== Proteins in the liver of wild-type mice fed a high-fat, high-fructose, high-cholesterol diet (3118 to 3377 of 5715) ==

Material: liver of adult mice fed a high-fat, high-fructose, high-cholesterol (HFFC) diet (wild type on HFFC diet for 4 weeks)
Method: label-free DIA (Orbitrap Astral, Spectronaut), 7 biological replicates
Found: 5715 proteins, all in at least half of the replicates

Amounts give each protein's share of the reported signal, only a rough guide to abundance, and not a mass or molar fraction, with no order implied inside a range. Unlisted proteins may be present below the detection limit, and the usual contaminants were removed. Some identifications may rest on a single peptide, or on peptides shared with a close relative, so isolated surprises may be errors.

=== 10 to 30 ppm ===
Aamdc
Aamp
Aars2
Abcb6
Abhd10
Abhd15
Abhd4
Ablim3
Actl6a
Ada
Aga
Akr1c12
Akt1s1
Akt2
Alyref
Arfgef1
Arl6ip5
Ascc2
Aspa
Atp6v0a1
Atp6v1d
Atpaf2
B3gat3
Bco2
Bet1l
Bloc1s4
Borcs5
C7
Cab39l
Capg
Casp7
Cavin1
Ccdc43
Ccdc9
Ccdc90b
Cd2ap
Cd81
Cdc123
Cdc5l
Cdh1
Cert1
Cfdp1
Cgnl1
Chmp2b
Ciao3
Clec4g
Clip1
Cnn2
Cnot9
Cog7
Coq5
Cpn1
Cpsf6
Creb1
Crls1
Csnk1d
Ctbp1
Ctrl
Cwc15
Cwf19l1
Cyp2c68
Cyp2u1
Cyp4f13
Ddx42
Dennd4c
Dhx36
Diablo
Dnajb6
Dnajc2
Dnlz
Dpt
Dsc2
Dtd1
Dtymk
Ears2
Efnb1
Eif4a3
Eipr1
Elac2
Emc9
Emd
Esyt2
Exosc8
F9
Fam107b
Fcsk
Fmc1
Fnta
Fundc2
Fus
G6pdx
Gbp1
Gbp6
Gbp7
Gcc1
Gna13
Golgb1
Gosr1
Grb14
Gtf2f2
Gtf2i
H1-1
Hars2
Hnrnpll
Hras
Hspbp1
Idnk
Ifih1
Igfbp2
Inf2
Itpr2
Ivns1abp
Kank1
Kank2
Kdsr
Kgd4
Khdc4
Kpna1
Lgals3
Lgalsl
Lig3
Lims1
Lpgat1
Lrrc40
Lrrc57
Ltf
Lyn
M6pr
Maoa
Mcu
Meak7
Mecp2
Mfap1a/Mfap1b
Mib1
Mmab
Mon2
Mrpl27
Mrpl33
Mrps11
Mrps12
Msr1
Mtfr1l
Mtif2
Mtpap
Myef2
Myh11
Naa35
Nadsyn1
Nat8
Necab1
Nek9
Nmnat3
Nnmt
Nsdhl
Ntpcr
Nubp1
Nudt8
Nup153
Nup58
Nxf1
Oard1
Osbpl8
Osbpl9
Oxr1
Ig lambda-1 chain V region (P01723)
Parp1
Pbdc1
Pdf
Pds5a
Pex13
Pisd
Pla2g6
Plekha6
Plrg1
Ppcdc
Ppfia3
Ppip5k2
Ppm1f
Ppp2r2a
Prmt1
Prpf6
Prrc2a
Pten
Ptk2
UPF0688 protein C1orf174 homolog (Q80WR5)
UPF0729 protein C18orf32 homolog (Q91WE4)
Rab3gap1
Rab43
Rbbp7
Rbm10
Rbm8a
Rcn1
Rcn3
Rft1
Rint1
Ripk1
Rpa3
Rps6kb2
Rptor
S100a11
Safb2
Saysd1
Sbf1
Sc5d
Seh1l
Serpina10
Serpind1
Serpinf1
Serpinh1
Sf3a2
Sh3bgrl3
Skic2
Skic3
Slc22a7
Slc25a17
Slc27a4
Slc35f6
Slc39a11
Slc47a1
Smg1
Smpd2
Smu1
Snca
Snrpd1
Sorbs3
Srp9
Srrm1
Stab1
Stab2
Strn3
Stxbp3
Tat
Tatdn1
Tbc1d8b
Tefm
Tjp3
Tmed1
Tmem177
Tmem230
Tmem258
Tmem97
Tnpo3
Trmt10c
Tsr3
Ubac1
Ube2j1
Ube3c
Ubxn6
Unc45a
Use1
Vamp7
Vasp
Vcpip1
Wdr91
Xrn2
Zc3h18
Znf326
Znrd2
Znrf2
Zpr1